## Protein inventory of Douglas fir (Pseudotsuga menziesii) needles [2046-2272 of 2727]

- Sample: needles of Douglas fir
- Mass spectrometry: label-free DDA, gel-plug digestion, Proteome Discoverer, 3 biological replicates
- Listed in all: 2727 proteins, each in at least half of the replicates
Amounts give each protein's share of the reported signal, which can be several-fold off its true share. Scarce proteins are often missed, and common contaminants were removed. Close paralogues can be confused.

- PSME_00006859-RA – ubiquitin carboxyl-terminal hydrolase 13 isoform X1  15 ppm
- PSME_00036143-RA – eukaryotic translation initiation factor 2 subunit 3-like  15 ppm
- PSME_00045437-RA – tubulin alpha-3 chain  15 ppm
- PSME_00021635-RA – Peroxidase superfamily protein  15 ppm
- PSME_00003586-RA – probable phosphoribosylformylglycinamidine synthase, chloroplastic/mitochondrial  15 ppm
- PSME_00016260-RA – chaperone protein ClpB1  15 ppm, seen in 2 of 3
- PSME_00006668-RA – nuclear pore complex protein NUP155  15 ppm
- PSME_00018126-RA – la-related protein 6B isoform X2  15 ppm
- PSME_00023257-RA – vacuolar protein sorting-associated protein 4-like  15 ppm
- PSME_00038764-RA – uncharacterized acetyltransferase At3g50280-like  15 ppm
- PSME_00010825-RA – methylcrotonoyl-CoA carboxylase beta chain, mitochondrial  15 ppm
- PSME_00025367-RA – succinate dehydrogenase subunit 5, mitochondrial  14 ppm
- PSME_00002804-RA – P-loop containing nucleoside triphosphate hydrolases superfamily protein isoform 2  14 ppm
- PSME_00038031-RA – proliferating cell nuclear antigen  14 ppm
- PSME_00018977-RA – putative methionine--tRNA ligase  14 ppm
- PSME_00033818-RA – monocopper oxidase-like protein SKU5  14 ppm
- PSME_00013997-RA – L-ascorbate oxidase homolog  14 ppm
- PSME_00001895-RA – protein notum homolog isoform X1  14 ppm
- PSME_00020289-RA – uridine kinase-like protein 1, chloroplastic isoform X2  14 ppm
- PSME_00049304-RA – probable leucine-rich repeat receptor-like protein kinase At1g35710  14 ppm
- PSME_00029160-RA – eukaryotic translation initiation factor 1A  14 ppm
- PSME_00018457-RA – T-complex protein 1 subunit beta-like  14 ppm
- PSME_00013307-RA – translation initiation factor IF-2, chloroplastic-like  14 ppm
- PSME_00033974-RA – probable UDP-arabinose 4-epimerase 2 isoform X1  14 ppm
- PSME_00010397-RA – peptidyl-prolyl cis-trans isomerase FKBP20-1  14 ppm
- PSME_00026527-RA – katanin p60 ATPase-containing subunit A1  14 ppm
- PSME_00002064-RA – small nuclear ribonucleoprotein Sm D1-like  14 ppm
- PSME_00010934-RA – peptidyl-prolyl cis-trans isomerase CYP40  14 ppm
- PSME_00030232-RA – probable aquaporin PIP2-8  14 ppm
- PSME_00042095-RA – short-chain dehydrogenase reductase 2a  14 ppm
- PSME_00015164-RA – probable 6-phosphogluconolactonase 4, chloroplastic isoform X1  14 ppm
- PSME_00054944-RA – UDP-glycosyltransferase 74E1  14 ppm
- PSME_00051599-RA – not_annotated  14 ppm, seen in 2 of 3
- PSME_00000790-RA – cullin-4  14 ppm
- PSME_00016521-RA – electron transporter, putative  14 ppm
- PSME_00035988-RA – nucleolin  14 ppm
- PSME_00056090-RA – uncharacterized TPR repeat-containing protein At1g05150-like isoform X1  14 ppm
- PSME_00038701-RA – farnesyl pyrophosphate synthase 1-like  14 ppm
- PSME_00044298-RA – peroxidase 5  14 ppm
- PSME_00032288-RA – mitochondrial import inner membrane translocase subunit TIM44-2  14 ppm
- PSME_00005124-RA – hexokinase-2-like  14 ppm
- PSME_00028051-RA – outer envelope pore protein 16-2, chloroplastic-like isoform X2  14 ppm
- PSME_00045239-RA – pathogen-related protein  14 ppm
- PSME_00025842-RA – internal alternative NAD(P)H-ubiquinone oxidoreductase A1, mitochondrial-like  14 ppm
- PSME_00007300-RA – transketolase, chloroplastic-like  14 ppm
- PSME_00012696-RA – heterogeneous nuclear ribonucleoprotein Q-like  14 ppm
- PSME_00007299-RA – vacuolar protein sorting-associated protein 2 homolog 1  14 ppm
- PSME_00034007-RA – tetraspanin-3  14 ppm
- PSME_00000323-RA  14 ppm
- PSME_00022497-RA – CBS domain-containing protein CBSCBSPB3  14 ppm
- PSME_00025641-RA – vacuolar protein sorting-associated protein 32 homolog 2-like  13 ppm
- PSME_00040714-RA  13 ppm, seen in 2 of 3
- PSME_00050770-RA – caffeic acid 3-O-methyltransferase  13 ppm
- PSME_00008228-RA – glycerophosphodiester phosphodiesterase GDPDL6  13 ppm
- PSME_00002757-RA – heparanase-like protein 3  13 ppm
- PSME_00007605-RA  13 ppm, seen in 2 of 3
- PSME_00000805-RA – acid phosphatase 1-like  13 ppm, seen in 2 of 3
- PSME_00032139-RA – monocopper oxidase-like protein SKU5  13 ppm
- PSME_00003125-RA – UDP-glucose:glycoprotein glucosyltransferase  13 ppm
- PSME_00037712-RA – Tetratricopeptide repeat protein 1  13 ppm
- PSME_00009912-RA – leucoanthocyanidin dioxygenase  13 ppm
- PSME_00001948-RA – 26S protease regulatory subunit 7  13 ppm, seen in 2 of 3
- PSME_00032525-RA – probable histone-arginine methyltransferase 1.3  13 ppm
- PSME_00005525-RA – transcription factor Pur-alpha 1-like isoform X1  13 ppm
- PSME_00028205-RA – single-stranded DNA-binding protein, mitochondrial-like isoform X1  13 ppm
- PSME_00035642-RA – sucrose nonfermenting 4-like protein isoform X2  13 ppm
- PSME_00027010-RA – extensin-2 isoform X1  13 ppm
- PSME_00053853-RA – ABA-inducible protein PHV A1-like  13 ppm
- PSME_00001524-RA – serine/threonine-protein phosphatase 6 regulatory subunit 3 isoform X3  13 ppm
- PSME_00018830-RA – L-ascorbate oxidase homolog  13 ppm
- PSME_00012870-RA – Coatomer subunit beta-1  13 ppm
- PSME_00047537-RA – glucan endo-1,3-beta-glucosidase  13 ppm
- PSME_00041230-RA – beta-xylosidase/alpha-L-arabinofuranosidase 2  13 ppm
- PSME_00010876-RA – probable prolyl 4-hydroxylase 4  13 ppm
- PSME_00040173-RA – bifunctional epoxide hydrolase 2-like  13 ppm
- PSME_00036777-RA – tryptophan synthase beta chain 1-like  13 ppm
- PSME_00008482-RA – 3-oxoacyl-synthase III  13 ppm
- PSME_00006659-RA – heat shock 70 kDa protein 14-like  13 ppm
- PSME_00036920-RA – nucleolar protein 56-like  13 ppm
- PSME_00043045-RA – 12-oxophytodienoate reductase 2-like isoform X1  13 ppm, seen in 2 of 3
- PSME_00003705-RA – flowering time control protein FCA isoform X2  13 ppm
- PSME_00006951-RA – translational activator GCN1  13 ppm
- PSME_00056819-RA – ribosomal L1 domain-containing protein 1 isoform X1  13 ppm
- PSME_00017674-RA – probable methyltransferase PMT14  13 ppm
- PSME_00037608-RA – small glutamine-rich tetratricopeptide repeat-containing protein-like  13 ppm
- PSME_00047800-RA – Nucleolar RNA-binding Nop10p family protein  13 ppm
- PSME_00013340-RA – serine/threonine-protein kinase HT1  13 ppm
- PSME_00035741-RA – Calmodulin-binding protein isoform 1  13 ppm
- PSME_00042573-RA – ras-related protein RABC1  13 ppm
- PSME_00017506-RA – branchpoint-bridging protein-like  13 ppm
- PSME_00024393-RA – proline-rich receptor-like protein kinase PERK15  12 ppm
- PSME_00029374-RA – subtilisin-like protease SBT5.3  12 ppm
- PSME_00048358-RA – N-carbamoylputrescine amidase  12 ppm
- PSME_00036137-RA – PI-PLC X domain-containing protein At5g67130  12 ppm
- PSME_00002992-RA – eukaryotic translation initiation factor 2 subunit beta isoform X1  12 ppm
- PSME_00031047-RA – embryo-specific protein  12 ppm
- PSME_00040080-RA – protein ELC-like  12 ppm
- PSME_00010799-RA – phosducin-like protein 3 isoform X1  12 ppm
- PSME_00054504-RA – Heterodimeric geranylgeranyl pyrophosphate synthase small subunit  12 ppm
- PSME_00014836-RA – UDP-glycosyltransferase 86A1-like  12 ppm
- PSME_00012125-RA – UPF0481 protein At3g47200-like  12 ppm
- PSME_00002905-RA – heparanase-like protein 3  12 ppm
- PSME_00006860-RA – ubiquitin carboxyl-terminal hydrolase 13 isoform X1  12 ppm
- PSME_00026541-RA – reticulon-like protein B2  12 ppm
- PSME_00000426-RA – ribosome biogenesis protein NSA1  12 ppm
- PSME_00005358-RA – 40S ribosomal protein S24-1-like  12 ppm
- PSME_00041582-RA – protein FAM188A  12 ppm
- PSME_00022292-RA – pyruvate decarboxylase 1-like  12 ppm
- PSME_00006586-RA – expansin A10  12 ppm, seen in 2 of 3
- PSME_00035192-RA – GPN-loop GTPase 1 homolog isoform X2  12 ppm
- PSME_00005638-RA – aspartic proteinase nepenthesin-1-like  12 ppm, seen in 2 of 3
- PSME_00051382-RA – UDP-glycosyltransferase 83A1  12 ppm, seen in 2 of 3
- PSME_00011871-RA – FAD synthase  12 ppm
- PSME_00015001-RA – villin-3  12 ppm, seen in 2 of 3
- PSME_00006965-RA – Actin-like ATPase superfamily protein isoform 1  12 ppm
- PSME_00015939-RA – ATP-dependent zinc metalloprotease FTSH 10, mitochondrial-like  12 ppm
- PSME_00000378-RA – calponin homology domain-containing protein DDB_G0272472  12 ppm
- PSME_00018648-RA – thioredoxin reductase NTRB-like  12 ppm, seen in 2 of 3
- PSME_00020576-RA – protein ECERIFERUM 26-like  12 ppm
- PSME_00006428-RA – universal stress protein A-like protein isoform X2  12 ppm
- PSME_00020212-RA – guanylate-binding protein 5  12 ppm
- PSME_00028970-RA – peroxisomal (S)-2-hydroxy-acid oxidase GLO4-like  12 ppm
- PSME_00052788-RA – 2-methylene-furan-3-one reductase-like  12 ppm
- PSME_00013967-RA – aspartic proteinase-like protein 2 isoform X1  12 ppm
- PSME_00055970-RA – beta-amylase 1, chloroplastic  11 ppm
- PSME_00020693-RA – cell division cycle protein 48 homolog  11 ppm
- PSME_00016421-RA – L-ascorbate oxidase  11 ppm, seen in 2 of 3
- PSME_00040927-RA – CAMP-regulated phosphoprotein 19-related protein isoform 1  11 ppm
- PSME_00026799-RA – nucleolin  11 ppm
- PSME_00047154-RA – not_annotated  11 ppm
- PSME_00056584-RA – ataxin-3 homolog isoform X2  11 ppm
- PSME_00041121-RA – bifunctional aspartokinase/homoserine dehydrogenase 1, chloroplastic-like  11 ppm
- PSME_00000628-RA – Fatty acid hydroxylase superfamily isoform 2  11 ppm
- PSME_00024161-RA – adenosine kinase 2  11 ppm
- PSME_00032742-RA – DNA binding protein  11 ppm
- PSME_00036992-RA – not_annotated  11 ppm
- PSME_00044951-RA – MLP-like protein 423  11 ppm
- PSME_00048726-RA – ABC transporter F family member 5  11 ppm, seen in 2 of 3
- PSME_00050097-RA – mitogen-activated protein kinase homolog NTF6  11 ppm
- PSME_00001556-RA – not_annotated  11 ppm, seen in 2 of 3
- PSME_00011878-RA – short-chain dehydrogenase TIC 32, chloroplastic  11 ppm
- PSME_00031388-RA – probable prolyl 4-hydroxylase 3  11 ppm
- PSME_00031103-RA – MA3 domain-containing protein isoform 1  11 ppm
- PSME_00009858-RA – amidophosphoribosyltransferase, chloroplastic-like  11 ppm
- PSME_00021898-RA – beta-D-xylosidase 4-like  11 ppm
- PSME_00029074-RA – probable linoleate 9S-lipoxygenase 5 isoform X1  11 ppm
- PSME_00026026-RA – glutathione S-transferase U17-like isoform X2  11 ppm
- PSME_00040504-RA – thioredoxin domain-containing protein 9 homolog  11 ppm
- PSME_00026992-RA – TPR repeat protein  11 ppm, seen in 2 of 3
- PSME_00032965-RA – protease Do-like 7 isoform X2  11 ppm
- PSME_00043197-RA – ras-related protein RABA5c-like  11 ppm
- PSME_00003701-RA – probable linoleate 9S-lipoxygenase 5 isoform X1  11 ppm
- PSME_00006031-RA – methylcrotonoyl-CoA carboxylase subunit alpha, mitochondrial-like  11 ppm
- PSME_00023262-RA – V-type proton ATPase subunit E  11 ppm, seen in 2 of 3
- PSME_00000627-RA – lysosomal alpha-mannosidase-like isoform 1  11 ppm
- PSME_00001071-RA – alcohol dehydrogenase 1  11 ppm
- PSME_00001918-RA – serine/threonine-protein phosphatase 2A 65 kDa regulatory subunit A beta isoform  11 ppm
- PSME_00007206-RA – protein BONZAI 1-like  11 ppm
- PSME_00002373-RA – transcription elongation factor A protein 1-like  10 ppm
- PSME_00045635-RA – 40S ribosomal protein S18  10 ppm
- PSME_00012232-RA – SH3 domain-containing protein isoform 3  10 ppm
- PSME_00015890-RA – ENOYL-ACP REDUCTASE 1 family protein  10 ppm
- PSME_00022814-RA – indole-3-glycerol phosphate synthase, chloroplastic  10 ppm
- PSME_00008217-RA – 50S ribosomal protein L21  10 ppm
- PSME_00036672-RA – putative amidase C869.01-like isoform X3  10 ppm
- PSME_00000169-RA – villin-3  10 ppm
- PSME_00049980-RA – peroxidase 56-like, partial  10 ppm
- PSME_00030975-RA – NEDD8-activating enzyme E1 regulatory subunit-like  10 ppm
- PSME_00015638-RA – vacuolar protein sorting-associated protein 4B-like  10 ppm
- PSME_00036706-RA – DEAD-box ATP-dependent RNA helicase 37-like  10 ppm
- PSME_00011213-RA – probable beta-D-xylosidase 2  10 ppm
- PSME_00017871-RA – subtilisin-like protease  10 ppm
- PSME_00010871-RA – 2,3-bisphosphoglycerate-independent phosphoglycerate mutase, putative  10 ppm
- PSME_00033304-RA – 60S ribosomal protein L35-like  10 ppm, seen in 2 of 3
- PSME_00055856-RA – thioredoxin reductase 1  10 ppm, seen in 2 of 3
- PSME_00006949-RA – translational activator GCN1-like isoform X1  10 ppm
- PSME_00042516-RA – uninformative  10 ppm, seen in 2 of 3
- PSME_00011419-RA – 14-3-3-like protein GF14 iota  10 ppm
- PSME_00029503-RA – tRNA (cytosine(34)-C(5))-methyltransferase  10 ppm
- PSME_00032929-RA – cytosolic Fe-S cluster assembly factor NBP35  10 ppm
- PSME_00029325-RA – strictosidine synthase 1-like  10 ppm
- PSME_00000547-RA – glycine cleavage system H protein 2, mitochondrial  10 ppm
- PSME_00026655-RA – ERAD-associated E3 ubiquitin-protein ligase component HRD3A  10 ppm
- PSME_00028045-RA – NADH dehydrogenase  10 ppm, seen in 2 of 3
- PSME_00048339-RA – small heat shock protein  10 ppm
- PSME_00030252-RA – probable enoyl-CoA hydratase, mitochondrial  10 ppm, seen in 2 of 3
- PSME_00053002-RA – not_annotated  10 ppm
- PSME_00025796-RA – SEC1 family transport protein SLY1  10 ppm
- PSME_00029234-RA – pyruvate decarboxylase 2  9.9 ppm
- PSME_00006942-RA – caffeoyl-CoA O-methyltransferase  9.9 ppm
- PSME_00052854-RA – elongation factor Tu, chloroplastic-like  9.9 ppm, seen in 2 of 3
- PSME_00005305-RA – succinate dehydrogenase subunit 6, mitochondrial  9.9 ppm
- PSME_00033320-RA – glycine-rich RNA-binding protein 6, mitochondrial  9.8 ppm
- PSME_00043898-RA – L-arabinokinase  9.8 ppm, seen in 2 of 3
- PSME_00038428-RA – chloride conductance regulatory protein ICln  9.8 ppm
- PSME_00006322-RA – imidazole glycerol phosphate synthase hisHF, chloroplastic isoform X1  9.7 ppm
- PSME_00030752-RA – glucan endo-1,3-beta-glucosidase 12-like  9.7 ppm
- PSME_00014984-RA – UDP-glycosyltransferase 86A1  9.7 ppm, seen in 2 of 3
- PSME_00037317-RA – Uncharacterized protein TCM_006229  9.7 ppm
- PSME_00012777-RA – Ferredoxin--nitrite reductase  9.6 ppm
- PSME_00005113-RA – Peroxidase 5  9.6 ppm
- PSME_00042207-RA – uncharacterized acetyltransferase At3g50280  9.6 ppm
- PSME_00023958-RA – homoserine kinase  9.6 ppm
- PSME_00039273-RA – glutathione S-transferase F10-like  9.5 ppm
- PSME_00003390-RA – catalase isozyme 1-like  9.5 ppm, seen in 2 of 3
- PSME_00019890-RA – alcohol dehydrogenase, putative  9.5 ppm
- PSME_00005581-RA – probable galactinol--sucrose galactosyltransferase 2  9.5 ppm
- PSME_00032714-RA – Fatty acid amide hydrolase  9.5 ppm
- PSME_00000982-RA – UPF0587 protein C1orf123  9.5 ppm
- PSME_00043627-RA – hypersensitive-induced response protein 4  9.5 ppm
- PSME_00019484-RA – putative eukaryotic translation initiation factor 5-2  9.5 ppm
- PSME_00029411-RA – subtilisin-like protease SBT3.5  9.4 ppm
- PSME_00027658-RA – AAA-type ATPase family protein  9.4 ppm, seen in 2 of 3
- PSME_00010872-RA – protease Do-like 9  9.4 ppm, seen in 2 of 3
- PSME_00019619-RA – 40S ribosomal protein S24-1  9.4 ppm
- PSME_00034549-RA – nicastrin  9.4 ppm
- PSME_00027789-RA – syntaxin-132  9.4 ppm
- PSME_00007175-RA – 14-3-3-like protein GF14 iota  9.4 ppm
- PSME_00049880-RA – nuclear pore complex protein NUP93A  9.3 ppm
- PSME_00049689-RA – cationic peroxidase 1-like  9.3 ppm, seen in 2 of 3
- PSME_00048762-RA – beta-amylase 1, chloroplastic  9.3 ppm
- PSME_00010391-RA – Long-chain acyl-CoA synthetase 6  9.3 ppm
- PSME_00000860-RA – glutathione S-transferase L3-like isoform X1  9.3 ppm
- PSME_00027325-RA – alanine--tRNA ligase-like  9.3 ppm
- PSME_00015034-RA – UDP-sugar pyrophosphorylase  9.3 ppm
- PSME_00042139-RA – Uncharacterized protein isoform 1  9.3 ppm
- PSME_00021289-RA – phosphoenolpyruvate carboxylase 4  9.2 ppm